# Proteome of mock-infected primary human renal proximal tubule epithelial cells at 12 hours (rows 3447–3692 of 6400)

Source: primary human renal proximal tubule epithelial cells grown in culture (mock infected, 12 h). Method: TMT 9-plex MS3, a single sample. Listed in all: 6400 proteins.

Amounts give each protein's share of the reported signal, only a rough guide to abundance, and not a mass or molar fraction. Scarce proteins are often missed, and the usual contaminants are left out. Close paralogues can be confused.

3447. PTGR2 – Prostaglandin reductase 2 — 50 ppm
3448. MEPCE – 7SK snRNA methylphosphate capping enzyme — 50 ppm
3449. LIG1 – DNA ligase 1 — 50 ppm
3450. ZFYVE16 – Zinc finger FYVE domain-containing protein 16 — 50 ppm
3451. EPN2 – Epsin-2 — 50 ppm
3452. NUP58 – Nucleoporin p58/p45 — 50 ppm
3453. RHOT2 – Mitochondrial Rho GTPase 2 — 50 ppm
3454. SPCS3 – Signal peptidase complex subunit 3 — 50 ppm
3455. GSPT2 – Eukaryotic peptide chain release factor GTP-binding subunit ERF3B — 50 ppm
3456. NCKIPSD – NCK-interacting protein with SH3 domain — 50 ppm
3457. EXOG – Nuclease EXOG, mitochondrial — 50 ppm
3458. HINT2 – Adenosine 5'-monophosphoramidase HINT2 — 50 ppm
3459. GNPNAT1 – Glucosamine 6-phosphate N-acetyltransferase — 50 ppm
3460. MAGED1 – Melanoma-associated antigen D1 — 50 ppm
3461. GALE – UDP-glucose 4-epimerase — 50 ppm
3462. USP4 – Ubiquitin carboxyl-terminal hydrolase 4 — 50 ppm
3463. PLXNB1 – Plexin-B1 — 50 ppm
3464. COPS6 – COP9 signalosome complex subunit 6 — 50 ppm
3465. GADD45GIP1 – Large ribosomal subunit protein mL64 — 50 ppm
3466. WDR7 – WD repeat-containing protein 7 — 50 ppm
3467. ABI2 – Abl interactor 2 — 50 ppm
3468. SNX30 – Sorting nexin-30 — 50 ppm
3469. LSM1 – U6 snRNA-associated Sm-like protein LSm1 — 50 ppm
3470. UROD – Uroporphyrinogen decarboxylase — 50 ppm
3471. ENY2 – Transcription and mRNA export factor ENY2 — 50 ppm
3472. PCF11 – Pre-mRNA cleavage complex 2 protein Pcf11 — 50 ppm
3473. SH3BP4 – SH3 domain-binding protein 4 — 50 ppm
3474. OPLAH – 5-oxoprolinase — 50 ppm
3475. TMED9 – Transmembrane emp24 domain-containing protein 9 — 50 ppm
3476. THUMPD3 – tRNA (guanine(6)-N(2))-methyltransferase THUMP3 — 50 ppm
3477. MRPS30 – Large ribosomal subunit protein mL65 — 50 ppm
3478. OXSM – 3-oxoacyl-[acyl-carrier-protein] synthase, mitochondrial — 50 ppm
3479. NAA25 – N-alpha-acetyltransferase 25, NatB auxiliary subunit — 50 ppm
3480. RHBDF1 – Inactive rhomboid protein 1 — 50 ppm
3481. VRK1 – Serine/threonine-protein kinase VRK1 — 50 ppm
3482. TTYH3 – Protein tweety homolog 3 — 50 ppm
3483. DPF2 – Zinc finger protein ubi-d4 — 49 ppm
3484. CAMKK2 – Calcium/calmodulin-dependent protein kinase kinase 2 — 49 ppm
3485. PARD6G – Partitioning defective 6 homolog gamma — 49 ppm
3486. EP400 – E1A-binding protein p400 — 49 ppm
3487. GABPA – GA-binding protein alpha chain — 49 ppm
3488. CHMP3 – Charged multivesicular body protein 3 — 49 ppm
3489. DNAJC16 – DnaJ homolog subfamily C member 16 — 49 ppm
3490. GABARAPL1 – Gamma-aminobutyric acid receptor-associated protein-like 1 — 49 ppm
3491. WARS2 – Tryptophan--tRNA ligase, mitochondrial — 49 ppm
3492. POFUT2 – GDP-fucose protein O-fucosyltransferase 2 — 49 ppm
3493. KCTD9 – BTB/POZ domain-containing protein KCTD9 — 49 ppm
3494. ZNF318 – Zinc finger protein 318 — 49 ppm
3495. TMED8 – Protein TMED8 — 49 ppm
3496. YTHDF1 – YTH domain-containing family protein 1 — 49 ppm
3497. COMMD10 – COMM domain-containing protein 10 — 49 ppm
3498. CSRP2 – Cysteine and glycine-rich protein 2 — 49 ppm
3499. PMS2 – Mismatch repair endonuclease PMS2 — 49 ppm
3500. ZNF800 – Zinc finger protein 800 — 49 ppm
3501. MARF1 – Meiosis regulator and mRNA stability factor 1 — 49 ppm
3502. VPS41 – Vacuolar protein sorting-associated protein 41 homolog — 49 ppm
3503. STX16-NPEPL1 – Syntaxin-16 — 49 ppm
3504. ZNF414 – Zinc finger protein 414 — 49 ppm
3505. GLA – Alpha-galactosidase A — 49 ppm
3506. CCDC86 – Coiled-coil domain-containing protein 86 — 49 ppm
3507. ZBTB21 – Zinc finger and BTB domain-containing protein 21 — 49 ppm
3508. LHPP – Phospholysine phosphohistidine inorganic pyrophosphate phosphatase — 49 ppm
3509. STK33 – Serine/threonine-protein kinase 33 — 48 ppm
3510. TMTC4 – Protein O-mannosyl-transferase TMTC4 — 48 ppm
3511. UTP25 – U3 small nucleolar RNA-associated protein 25 homolog — 48 ppm
3512. H3BRJ5 – Tripartite motif-containing protein 59 — 48 ppm
3513. NECTIN3 – Nectin-3 — 48 ppm
3514. YEATS2 – YEATS domain-containing protein 2 — 48 ppm
3515. EXOSC3 – Exosome complex component RRP40 — 48 ppm
3516. SARS2 – Serine--tRNA ligase, mitochondrial — 48 ppm
3517. TUT4 – Terminal uridylyltransferase 4 — 48 ppm
3518. CUL7 – Cullin-7 — 48 ppm
3519. INTS13 – Integrator complex subunit 13 — 48 ppm
3520. SLC44A2 – Choline transporter-like protein 2 — 48 ppm
3521. PYCR3 – Pyrroline-5-carboxylate reductase 3 — 48 ppm
3522. UAP1L1 – UDP-N-acetylhexosamine pyrophosphorylase-like protein 1 — 48 ppm
3523. ADISSP – Adipose-secreted signaling protein — 48 ppm
3524. SRA1 – Steroid receptor RNA activator 1 — 48 ppm
3525. HSPA14 – Heat shock 70 kDa protein 14 — 48 ppm
3526. NFU1 – NFU1 iron-sulfur cluster scaffold homolog, mitochondrial — 48 ppm
3527. TELO2 – Telomere length regulation protein TEL2 homolog — 48 ppm
3528. MRPL10 – Large ribosomal subunit protein uL10m — 48 ppm
3529. ARIH2 – E3 ubiquitin-protein ligase ARIH2 — 48 ppm
3530. PLIN2 – Perilipin-2 — 48 ppm
3531. ERI1 – 3'-5' exoribonuclease 1 — 48 ppm
3532. EIF3K – Eukaryotic translation initiation factor 3 subunit K — 48 ppm
3533. GPD1 – Glycerol-3-phosphate dehydrogenase [NAD(+)], cytoplasmic — 48 ppm
3534. NOL10 – Nucleolar protein 10 — 48 ppm
3535. S100A2 – Protein S100-A2 — 48 ppm
3536. IRAK4 – Interleukin-1 receptor-associated kinase 4 — 48 ppm
3537. BCAS3 – BCAS3 microtubule associated cell migration factor — 48 ppm
3538. TUT7 – Terminal uridylyltransferase 7 — 48 ppm
3539. CLCN7 – H(+)/Cl(-) exchange transporter 7 — 48 ppm
3540. PPAN – Suppressor of SWI4 1 homolog — 48 ppm
3541. DRAP1 – Dr1-associated corepressor — 48 ppm
3542. PPP6R1 – Serine/threonine-protein phosphatase 6 regulatory subunit 1 — 48 ppm
3543. KLHL13 – Kelch-like protein 13 — 48 ppm
3544. FERRY3 – Ferry endosomal RAB5 effector complex subunit 3 — 48 ppm
3545. PPP1CC – Serine/threonine-protein phosphatase PP1-gamma catalytic subunit — 47 ppm
3546. GHDC – GH3 domain-containing protein — 47 ppm
3547. ME3 – NADP-dependent malic enzyme, mitochondrial — 47 ppm
3548. MCM3AP – Germinal-center associated nuclear protein — 47 ppm
3549. PHF5A – PHD finger-like domain-containing protein 5A — 47 ppm
3550. CDC23 – Cell division cycle protein 23 homolog — 47 ppm
3551. DCAF1 – DDB1- and CUL4-associated factor 1 — 47 ppm
3552. RBM22 – Pre-mRNA-splicing factor RBM22 — 47 ppm
3553. CREB5 – Cyclic AMP-responsive element-binding protein 5 — 47 ppm
3554. PPP1R37 – Protein phosphatase 1 regulatory subunit 37 — 47 ppm
3555. SPTLC2 – Serine palmitoyltransferase 2 — 47 ppm
3556. SLC12A4 – Solute carrier family 12 member 4 — 47 ppm
3557. CLGN – Calmegin — 47 ppm
3558. NELFCD – Negative elongation factor complex member C/D — 47 ppm
3559. CYB5B – Cytochrome b5 type B — 47 ppm
3560. TMEM9B – Transmembrane protein 9B — 47 ppm
3561. SNX8 – Sorting nexin-8 — 47 ppm
3562. SLC26A2 – Sulfate transporter — 47 ppm
3563. ARSA – Arylsulfatase A — 47 ppm
3564. NCBP2 – Nuclear cap-binding protein subunit 2 — 47 ppm
3565. TACO1 – Translational activator of cytochrome c oxidase 1 — 47 ppm
3566. IPO13 – Importin-13 — 47 ppm
3567. FMNL3 – Formin-like protein 3 — 47 ppm
3568. ABCB4 – Phosphatidylcholine translocator ABCB4 — 47 ppm
3569. RILPL1 – RILP-like protein 1 — 47 ppm
3570. RBM45 – RNA-binding protein 45 — 47 ppm
3571. TRIR – Telomerase RNA component interacting RNase — 47 ppm
3572. USP39 – Ubiquitin carboxyl-terminal hydrolase 39 — 47 ppm
3573. CHCHD5 – Coiled-coil-helix-coiled-coil-helix domain-containing protein 5 — 47 ppm
3574. LRATD2 – Protein LRATD2 — 47 ppm
3575. CAP2 – Adenylyl cyclase-associated protein 2 — 47 ppm
3576. MYD88 – Myeloid differentiation primary response protein MyD88 — 47 ppm
3577. RBM42 – RNA-binding protein 42 — 47 ppm
3578. CDH2 – Cadherin-2 — 47 ppm
3579. FAM91A1 – Protein FAM91A1 — 47 ppm
3580. TUBGCP6 – Gamma-tubulin complex component 6 — 47 ppm
3581. CD99 – CD99 antigen — 47 ppm
3582. PIEZO1 – Piezo-type mechanosensitive ion channel component 1 — 47 ppm
3583. MINPP1 – Multiple inositol polyphosphate phosphatase 1 — 47 ppm
3584. ALDH1L2 – Mitochondrial 10-formyltetrahydrofolate dehydrogenase — 47 ppm
3585. POLDIP2 – Polymerase delta-interacting protein 2 — 47 ppm
3586. TMX2 – Thioredoxin-related transmembrane protein 2 — 47 ppm
3587. B4GALT1 – Beta-1,4-galactosyltransferase 1 — 47 ppm
3588. WDR35 – WD repeat-containing protein 35 — 47 ppm
3589. NUDCD2 – NudC domain-containing protein 2 — 47 ppm
3590. NTMT1 – N-terminal Xaa-Pro-Lys N-methyltransferase 1 — 47 ppm
3591. NDUFAF7 – Protein arginine methyltransferase NDUFAF7, mitochondrial — 47 ppm
3592. RNF31 – E3 ubiquitin-protein ligase RNF31 — 47 ppm
3593. DPP7 – Dipeptidyl peptidase 2 — 47 ppm
3594. MAPK14 – Mitogen-activated protein kinase 14 — 47 ppm
3595. ARL6 – ADP-ribosylation factor-like protein 6 — 47 ppm
3596. TBCC – Tubulin-specific chaperone C — 47 ppm
3597. RNPS1 – RNA-binding protein with serine-rich domain 1 — 47 ppm
3598. PRKACB – cAMP-dependent protein kinase catalytic subunit beta — 47 ppm
3599. INTS14 – Integrator complex subunit 14 — 46 ppm
3600. ENDOD1 – Endonuclease domain-containing 1 protein — 46 ppm
3601. EIF1AX – Eukaryotic translation initiation factor 1A, X-chromosomal — 46 ppm
3602. PDP1 – [Pyruvate dehydrogenase [acetyl-transferring]]-phosphatase 1, mitochondrial — 46 ppm
3603. TRAPPC2L – Trafficking protein particle complex subunit 2-like protein — 46 ppm
3604. SZRD1 – SUZ RNA-binding domain-containing — 46 ppm
3605. UTP18 – U3 small nucleolar RNA-associated protein 18 homolog — 46 ppm
3606. ZC3HC1 – Zinc finger C3HC-type protein 1 — 46 ppm
3607. HLA-B – HLA class I histocompatibility antigen, B alpha chain — 46 ppm
3608. ZNHIT6 – Box C/D snoRNA protein 1 — 46 ppm
3609. CSNK1G1 – Casein kinase I isoform gamma-1 — 46 ppm
3610. RASA1 – Ras GTPase-activating protein 1 — 46 ppm
3611. FGD5 – FYVE, RhoGEF and PH domain-containing protein 5 — 46 ppm
3612. C2CD5 – C2 domain-containing protein 5 — 46 ppm
3613. LIAT1 – Protein LIAT1 — 46 ppm
3614. TBCK – TBC domain-containing protein kinase-like protein — 46 ppm
3615. METTL13 – eEF1A lysine and N-terminal methyltransferase — 46 ppm
3616. RB1CC1 – RB1-inducible coiled-coil protein 1 — 46 ppm
3617. UBQLN2 – Ubiquilin-2 — 46 ppm
3618. FGD6 – FYVE, RhoGEF and PH domain-containing protein 6 — 46 ppm
3619. SDCBP – Syntenin-1 — 46 ppm
3620. MRPS7 – 28S ribosomal protein S7, mitochondrial — 46 ppm
3621. DIS3L – DIS3-like exonuclease 1 — 46 ppm
3622. HECTD4 – Probable E3 ubiquitin-protein ligase HECTD4 — 46 ppm
3623. BCCIP – BRCA2 and CDKN1A-interacting protein — 46 ppm
3624. KXD1 – KxDL motif-containing protein 1 — 45 ppm
3625. BCL9L – B-cell CLL/lymphoma 9-like protein — 45 ppm
3626. RNASEL – 2-5A-dependent ribonuclease — 45 ppm
3627. SUMF1 – Formylglycine-generating enzyme — 45 ppm
3628. MTMR9 – Myotubularin-related protein 9 — 45 ppm
3629. RBM6 – RNA-binding protein 6 — 45 ppm
3630. SMIM12 – Small integral membrane protein 12 — 45 ppm
3631. LYRM4 – LYR motif-containing protein 4 — 45 ppm
3632. MTMR12 – Myotubularin-related protein 12 — 45 ppm
3633. MLPH – Melanophilin — 45 ppm
3634. SLC17A5 – Sialin — 45 ppm
3635. APPBP2 – Amyloid protein-binding protein 2 — 45 ppm
3636. WDR12 – Ribosome biogenesis protein WDR12 — 45 ppm
3637. GDAP2 – Ganglioside-induced differentiation-associated protein 2 — 45 ppm
3638. CPVL – Probable serine carboxypeptidase CPVL — 45 ppm
3639. RIN1 – Ras and Rab interactor 1 — 45 ppm
3640. MVD – Diphosphomevalonate decarboxylase — 45 ppm
3641. PELP1 – Proline-, glutamic acid- and leucine-rich protein 1 — 45 ppm
3642. SMYD4 – Protein-lysine N-methyltransferase SMYD4 — 45 ppm
3643. GNPDA2 – Glucosamine-6-phosphate deaminase 2 — 45 ppm
3644. AGTRAP – Type-1 angiotensin II receptor-associated protein — 45 ppm
3645. ZFAND6 – AN1-type zinc finger protein 6 — 45 ppm
3646. UBE2V2 – Ubiquitin-conjugating enzyme E2 variant 2 — 45 ppm
3647. NHP2 – H/ACA ribonucleoprotein complex subunit 2 — 45 ppm
3648. SMARCC1 – SWI/SNF complex subunit SMARCC1 — 45 ppm
3649. CWC27 – Spliceosome-associated protein CWC27 homolog — 45 ppm
3650. SDF2 – Stromal cell-derived factor 2 — 45 ppm
3651. LRRFIP2 – Leucine-rich repeat flightless-interacting protein 2 — 45 ppm
3652. FAIM – Fas apoptotic inhibitory molecule 1 — 45 ppm
3653. DNASE2 – Deoxyribonuclease-2-alpha — 45 ppm
3654. CES2 – Cocaine esterase — 45 ppm
3655. SOX4 – Transcription factor SOX-4 — 45 ppm
3656. H1-10 – Histone H1.10 — 45 ppm
3657. SLC16A7 – Monocarboxylate transporter 2 — 45 ppm
3658. PLEKHG3 – Pleckstrin homology domain-containing family G member 3 — 45 ppm
3659. BTF3L4 – Transcription factor BTF3 homolog 4 — 45 ppm
3660. PTTG1IP – Pituitary tumor-transforming gene 1 protein-interacting protein — 45 ppm
3661. PYM1 – Partner of Y14 and mago — 45 ppm
3662. ALDOB – Fructose-bisphosphate aldolase B — 45 ppm
3663. CASP4 – Caspase-4 — 45 ppm
3664. DAZAP1 – DAZ-associated protein 1 — 45 ppm
3665. FHOD1 – FH1/FH2 domain-containing protein 1 — 45 ppm
3666. SRSF7 – Serine/arginine-rich splicing factor 7 — 45 ppm
3667. ACP2 – Lysosomal acid phosphatase — 45 ppm
3668. NT5DC3 – 5'-nucleotidase domain-containing protein 3 — 45 ppm
3669. ARSE – Arylsulfatase E — 45 ppm
3670. SLC39A14 – Metal cation symporter ZIP14 — 45 ppm
3671. ALKBH5 – RNA demethylase ALKBH5 — 44 ppm
3672. METTL5 – Methyltransferase-like protein 5 — 44 ppm
3673. GCC1 – GRIP and coiled-coil domain-containing protein 1 — 44 ppm
3674. MTO1 – 5-taurinomethyluridine-[tRNA] synthase subunit MTO1, mitochondrial — 44 ppm
3675. TTN – Titin — 44 ppm
3676. SLCO4C1 – Solute carrier organic anion transporter family member 4C1 — 44 ppm
3677. ANTXR2 – Anthrax toxin receptor 2 — 44 ppm
3678. WDR18 – WD repeat-containing protein 18 — 44 ppm
3679. RFC1 – Replication factor C subunit 1 — 44 ppm
3680. CAPN7 – Calpain-7 — 44 ppm
3681. SLC4A2 – Anion exchange protein 2 — 44 ppm
3682. RAB6B – Ras-related protein Rab-6B — 44 ppm
3683. UBE2H – Ubiquitin-conjugating enzyme E2 H — 44 ppm
3684. MYCBP – c-Myc-binding protein — 44 ppm
3685. FDFT1 – Squalene synthase — 44 ppm
3686. PAK4 – Serine/threonine-protein kinase PAK 4 — 44 ppm
3687. BLVRA – Biliverdin reductase A — 44 ppm
3688. IBTK – Inhibitor of Bruton tyrosine kinase — 44 ppm
3689. ATP11C – Phospholipid-transporting ATPase IG — 44 ppm
3690. VTI1A – Vesicle transport through interaction with t-SNAREs homolog 1A — 44 ppm
3691. LRCH3 – DISP complex protein LRCH3 — 44 ppm
3692. CTNNAL1 – Alpha-catulin — 44 ppm